## MRPL43, Large ribosomal subunit protein mL43, Homo sapiens (entries 1 to 227 of 681)

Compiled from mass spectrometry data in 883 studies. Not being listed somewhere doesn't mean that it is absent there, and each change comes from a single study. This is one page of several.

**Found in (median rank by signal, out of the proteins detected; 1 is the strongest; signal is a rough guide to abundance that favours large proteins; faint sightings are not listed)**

germinal vesicle oocytes; #220 of 6000 (1 study)
2-cell embryo; #250 of 6100 (1 study)
jejunal enteroids; #290 of 6700 (1 study)
jejunal mucosa; #310 of 6400 (1 study)
jejunal enterocytes; #360 of 6200 (1 study)
VL-17A cells; #470 of 6100 (1 study)
head and neck squamous cell carcinoma tumor; #750 of 9200 (1 study)
DKFZ-BT40 cells; #660 of 5600 (1 study)
DKFZ-BT66 cells; #670 of 5700 (1 study)
Merkel cell carcinoma xenograft tumor (Homo sapiens with Mus musculus); #1000 of 11000 (1 study)
differentiated neural progenitor cells; #840 of 5900 (1 study)
IMR-90 cells; #1000 of 7500 (1 study)
colon goblet cells; #1000 of 6800 (1 study)
bone marrow stromal stem cells; #830 of 3700 (1 study)
cultured cancer cells; #1300 of 8300 (1 study)
rectal cancer; #890 of 4000 (1 study)
intestine; #740 of 2600 (1 study)
NCI-H23 cells; #1100 of 5400 (2 studies, 770 to 1500)
PEO1 cells; #1200 of 6300 (1 study)
BE(2)-C cells; #1100 of 5400 (2 studies, 950 to 1300)
HCT-15 cells; #1200 of 5900 (2 studies, 560 to 1800)
SK-N-BE(2)-C cells; #1100 of 4700 (1 study)
MFM223 and MDA-MB-231 cells; #1300 of 6900 (1 study)
colon organoids; #1400 of 7500 (1 study)
MAST109 cells; #1500 of 8700 (1 study)
MCF10A cells; #1300 of 6300 (7 studies, 1000 to 1800)
Mast97 cells; #1500 of 8700 (1 study)
gingival fibroblasts (Homo sapiens with Human alphaherpesvirus 1); #1200 of 5200 (1 study)
prostate cancer cells; #1400 of 7100 (3 studies, 440 to 1700)
143B cells; #1100 of 4500 (1 study)
gingival epithelial cells; #560 of 1100 (1 study)
occipital artery; #1100 of 4200 (1 study)
vertebra bone marrow; #1300 of 5400 (1 study)
pericytes (Homo sapiens with Severe acute respiratory syndrome coronavirus 2); #1400 of 6500 (1 study)
KM12C cells; #1500 of 6800 (1 study)
OMM2.3 cells; #1000 of 3300 (1 study)
MDA-MB-415 cells; #1200 of 4000 (1 study)
astrocytes (Homo sapiens with Severe acute respiratory syndrome coronavirus 2); #1400 of 5600 (1 study)
H441 cells; #1600 of 7600 (3 studies, 1300 to 2100)
bronchoalveolar lavage fluid; #1200 of 4600 (1 study)
astrocytes (Homo sapiens with Human immunodeficiency virus 1 with Severe acute respiratory syndrome coronavirus 2); #1400 of 5600 (1 study)
LGG275 astrocytoma cells; #1300 of 5300 (1 study)
MNT-1 cells; #1400 of 5800 (2 studies, 640 to 2200)
liver sinusoidal endothelial cells; #1500 of 6800 (1 study)
JHOC-5 cells; #1500 of 6900 (2 studies, 1500 to 1600)
KCNR cells; #1800 of 8700 (1 study)
HBEC3-KT cells; #1300 of 4600 (1 study)
A2780 cells; #1700 of 7300 (3 studies, 1500 to 1700)
MUTZ-3 cells; #1200 of 4200 (1 study)
kidney tubules; #1400 of 5000 (1 study)
transplanted colon organoids; #1300 of 4700 (1 study)
H4 cells; #1400 of 5100 (1 study)
hematopoietic stem cells; #1200 of 3500 (1 study)
RMG-1 cells; #990 of 2500 (1 study)
NIH:OVCAR-3 cells; #1400 of 4900 (1 study)
A431 cells; #1500 of 6200 (4 studies, 1400 to 5500)
mobilized peripheral blood CD34+ cells; #1800 of 8300 (1 study)
myocardium; #1100 of 2800 (1 study)
H1299 cells; #1700 of 7500 (2 studies, 1100 to 2300)
MIA PaCa-2 cells; #1400 of 4900 (9 studies, middle half 1200 to 1700)
stem cell-derived islets; #1400 of 4700 (1 study)
pericytes (Homo sapiens with Human immunodeficiency virus 1 with Severe acute respiratory syndrome coronavirus 2); #1600 of 6500 (1 study)
leukemic stem/progenitor cells; #1800 of 7800 (1 study)
IGROV1 cells; #1500 of 5200 (1 study)
OE33 cells; #1500 of 5500 (1 study)
MD55A3 cells; #1800 of 7700 (1 study)
HD-MB03 cells; #1300 of 4300 (2 studies, 1100 to 1600)
blastocyst; #1600 of 5800 (1 study)
HT-29 cells; #1800 of 7100 (6 studies, 1500 to 2900)
hepatic progenitor cells; #1200 of 3400 (1 study)
hepatocyte-like cells; #1200 of 3300 (1 study)
SK-MEL-2 cells; #1700 of 6600 (1 study)
CD4+ T cells; #1800 of 7700 (2 studies, 940 to 2800)
temporal artery; #1400 of 4200 (1 study)
SW620 cells; #1700 of 6700 (4 studies, 1600 to 2300)
RD cells; #1900 of 7700 (2 studies, 1500 to 2300)
Huh-7 Lunet cells; #1100 of 2700 (1 study)
Panc-1 cells; #1800 of 7200 (4 studies, 1400 to 2200)
N/TERT-1 keratinocytes; #1800 of 6900 (1 study)
22Rv1 cells; #1600 of 5200 (7 studies, 1200 to 2800)
prostate tumor orthograft (Homo sapiens with Mus musculus); #1200 of 3000 (1 study)
gastric cancer cell lines; #1900 of 7500 (1 study)
anterior lens capsule; #1600 of 5500 (1 study)
exocrine pancreas parenchyma; #1700 of 5900 (1 study)
THP-1 cells (Homo sapiens with Semliki Forest virus); #1500 of 4900 (1 study)
SH-SY5Y cells; #1900 of 7500 (12 studies, middle half 1600 to 3000)
pancreatic cancer cells; #1700 of 6300 (3 studies, 1400 to 2400)
Calu-3 cells; #1900 of 7400 (2 studies, 1300 to 2500)
LS180 cells; #2300 of 11000 (1 study)
EBC-1 cells; #1600 of 5000 (2 studies, 1100 to 2100)
RH36 cells; #1500 of 4300 (1 study)
colorectal adenoma; #1600 of 5200 (2 studies)
proximal tubular epithelial cells; #1800 of 6400 (1 study)
heart left ventricle; #1900 of 6800 (2 studies, 1300 to 2400)
aortic smooth muscle cells; #1600 of 5300 (1 study)
OVSAHO cells; #1600 of 5000 (1 study)
HepG2 cells; #1800 of 6400 (18 studies, middle half 1500 to 2400)
LUHMES cells; #1600 of 4700 (2 studies, 1300 to 1800)
SW1463 cells; #2100 of 8600 (1 study)
OE19 cells; #1300 of 3200 (1 study)
oocytes; #1000 of 1900 (1 study)
aortic endothelial cells; #2200 of 8600 (1 study)
LNCaP cells; #1800 of 6000 (7 studies, 1100 to 3200)
IMR-32 cells; #1300 of 3200 (1 study)
lung endothelial cells; #2200 of 8500 (1 study)
T24 cells; #1900 of 6400 (2 studies, 1600 to 2200)
CD4+ CAR-T cells; #1700 of 5100 (1 study)
induced hepatocytes; #1800 of 5900 (1 study)
SK-OV-3 cells; #1700 of 4800 (3 studies, 580 to 2000)
KURAMOCHI cells; #1700 of 5100 (1 study)
skull; #1600 of 4200 (2 studies, 1300 to 1800)
OV231 cells; #2000 of 7200 (1 study)
medulloblastoma tumor; #2200 of 8300 (1 study)
HSC-6 cells; #1400 of 3200 (1 study)
hepatic stellate cells; #1900 of 6400 (1 study)
induced pluripotent stem cells; #2100 of 7300 (12 studies, middle half 1500 to 2500)
T-REx-293 cells; #2000 of 7100 (2 studies, 1400 to 2700)
KM12SM cells; #2000 of 6700 (1 study)
iPSC-derived cardiomyocytes; #1900 of 6100 (6 studies, 1500 to 3100)
Caco-2 cells; #1800 of 5200 (5 studies, 1300 to 4700)
HEK293 cells; #2000 of 6600 (38 studies, middle half 1400 to 2700)
SK-N-SH cells (Homo sapiens with Severe acute respiratory syndrome coronavirus 2); #1700 of 4600 (1 study)
MM.1S cells; #1900 of 5600 (8 studies, middle half 1500 to 2800)
AGS cells; #1800 of 5300 (3 studies, 1700 to 2000)
pluripotent stem cells; #1900 of 5600 (1 study)
kidney endothelial cells; #2300 of 8500 (1 study)
astrocytes; #1700 of 4800 (2 studies, 1600 to 1900)
Caco-2 cells (Homo sapiens with Severe acute respiratory syndrome coronavirus 2); #1800 of 4900 (3 studies, 1600 to 2900)
heart; #1500 of 3500 (4 studies, 1200 to 2400)
SNU-387 cells; #2000 of 6300 (2 studies, 1900 to 2100)
HEK293A cells; #1700 of 4400 (1 study)
NUGC-4 cells; #1200 of 2300 (1 study)
brain organoids (Homo sapiens with Oropouche virus); #1900 of 5200 (1 study)
vertebra; #1900 of 5700 (1 study)
MCF-7 cells; #2000 of 5900 (23 studies, middle half 1700 to 2600)
ES-2 cells; #1800 of 4800 (1 study)
trophectoderm-like cells; #2400 of 8600 (1 study)
pericytes; #2100 of 6500 (1 study)
brain endothelial cells; #2400 of 8500 (1 study)
pancreatic neuroendocrine neoplasm; #2200 of 7000 (1 study)
neural stem cells; #2400 of 8400 (2 studies, 2000 to 2800)
cholangiocytes; #2200 of 7500 (1 study)
SK-N-BE(2) cells; #2100 of 6600 (2 studies, 1800 to 2400)
CaOV3 cells; #1800 of 5000 (1 study)
cancer cell lines; #2200 of 6900 (2 studies, 1600 to 2800)
KM12 cells; #2100 of 6700 (1 study)
HEK293T cells; #2000 of 5700 (36 studies, middle half 1600 to 2400)
H460 cells; #1800 of 4800 (2 studies, 1800 to 1900)
HCT116 cells; #2000 of 5800 (27 studies, middle half 1500 to 2300)
SW1990 cells; #2200 of 7000 (1 study)
bladder cancer cell lines; #1800 of 4900 (1 study)
OVCAR-3 cells; #2400 of 8700 (2 studies, 1600 to 3300)
LX-2 cells; #2300 of 7300 (2 studies, 1800 to 2700)
SW480 cells; #2200 of 6900 (7 studies, 800 to 2700)
BeWo b30 cells; #1700 of 4000 (1 study)
endothelial colony forming cells; #2400 of 8300 (1 study)
ChiPS4 cells; #1600 of 3900 (1 study)
VCaP cells; #2100 of 6300 (2 studies, 1700 to 2500)
THP-1 cells; #2000 of 5900 (13 studies, middle half 2000 to 2600)
NCI-H929 cells; #2500 of 8500 (1 study)
Flp-In 293 cells; #2300 of 7700 (1 study)
MV4-11 cells; #2100 of 6300 (6 studies, 1500 to 2600)
GP2d cells; #2200 of 6700 (1 study)
Huh1 cells; #2100 of 5900 (2 studies, 1600 to 2500)
Hs 766T cells; #1400 of 2700 (1 study)
pancreas; #2000 of 5400 (2 studies, 1600 to 2400)
CuFi-5 cells; #1600 of 3700 (1 study)
Calu-3 cells (Homo sapiens with Severe acute respiratory syndrome coronavirus 2); #2300 of 7400 (4 studies, 1600 to 4600)
NCI-H292 cells; #2100 of 6000 (1 study)
THP-1 macrophages; #2000 of 5500 (4 studies, 1800 to 3300)
iPSC-derived podocytes; #1600 of 3400 (1 study)
KGN cells; #1800 of 4600 (2 studies, 1100 to 2600)
cardiac endothelial cells; #2500 of 8400 (1 study)
RPTEC/TERT1 cells; #1700 of 4000 (1 study)
iPSC-derived cardiac cells; #2200 of 6800 (1 study)
HCC1937 cells; #1700 of 4100 (1 study)
lymphoma cell lines; #2600 of 9100 (1 study)
amniotic fluid cells; #1400 of 2700 (1 study)
HEK293 Flp-In cells; #2500 of 8400 (1 study)
HFF-1 cells; #2000 of 5400 (3 studies, 1900 to 2800)
SUM159PT cells; #2100 of 6000 (4 studies, 1400 to 3600)
HT-1080 cells; #2200 of 6600 (2 studies, 1300 to 3200)
microglia; #2300 of 7200 (1 study)
Flp-In T-REx 293 cells; #2500 of 8300 (1 study)
PLB-985 cells; #2100 of 5900 (1 study)
iPSC-derived dopaminergic neurons; #2600 of 8800 (1 study)
Huh7 xenograft tumor (Homo sapiens with Mus musculus); #1800 of 4400 (1 study)
cardiac organoids; #2000 of 5200 (2 studies, 1900 to 2100)
LNCaP AI cells; #2300 of 6700 (1 study)
BT-474 cells; #2500 of 8000 (2 studies, 2000 to 3000)
TT cells; #2500 of 8100 (1 study)
SiHa cells (Homo sapiens with Human papillomavirus type 16); #1700 of 3900 (1 study)
imBMEP-A cells; #1700 of 3500 (1 study)
A-498 cells; #2400 of 7400 (1 study)
stem cell-derived cerebral organoids; #2100 of 5600 (1 study)
soleus muscle; #1900 of 4700 (2 studies, 1800 to 2000)
liver endothelial cells; #2600 of 8400 (1 study)
A549 cells; #2300 of 6500 (23 studies, middle half 1900 to 3300)
low-grade serous ovarian carcinoma cell lines; #2100 of 5500 (1 study)
A1847 cells; #1900 of 4400 (1 study)
JJN-3 cells; #2600 of 8400 (1 study)
SK-MEL-28 cells; #2400 of 7000 (2 studies, 1700 to 3000)
valve interstitial cells; #2500 of 7600 (1 study)
skin organoid epidermis; #2400 of 7100 (1 study)
PSN1 cells; #2700 of 8900 (1 study)
NCI-H660 cells; #2800 of 9500 (1 study)
breast tumor; #1900 of 4600 (5 studies, 1100 to 2600)
Huh7 cells; #2400 of 7300 (10 studies, middle half 1900 to 3100)
HMC3 cells; #2600 of 8100 (2 studies, 1600 to 3500)
ReN-derived astrocytes; #1400 of 2300 (1 study)
choroid plexus organoids; #2300 of 6300 (1 study)
neural progenitor cells; #2400 of 7300 (3 studies, 2000 to 2800)
A549 cells (Homo sapiens with Human adenovirus C serotype 5); #2100 of 5600 (1 study)
HL-60 cells; #2200 of 5800 (2 studies, 1400 to 3000)
MOLM-13 cells; #2500 of 7600 (2 studies, 1900 to 3100)
SK-N-SH cells; #1700 of 3300 (1 study)
Jurkat cells; #2300 of 6500 (9 studies, middle half 2300 to 3100)
MEL202 R625G-DEG cells; #2600 of 7900 (1 study)
AML cells; #2200 of 6000 (3 studies, 1800 to 2700)
CHME3 cells; #1800 of 3800 (1 study)
LP-1 cells; #2600 of 8100 (1 study)
A549 cells (Homo sapiens with Severe acute respiratory syndrome coronavirus 2); #2000 of 4500 (3 studies, 1900 to 2300)
bone marrow plasma cells; #2000 of 4900 (2 studies, 1800 to 2300)
MDA-MB-231 cells; #2100 of 5100 (25 studies, middle half 1800 to 2700)
QBI-293 cells; #2400 of 7000 (1 study)
hepatocytes; #1900 of 4100 (5 studies, 1400 to 2800)
A549 cells (Homo sapiens with Influenza B virus); #2200 of 5300 (1 study)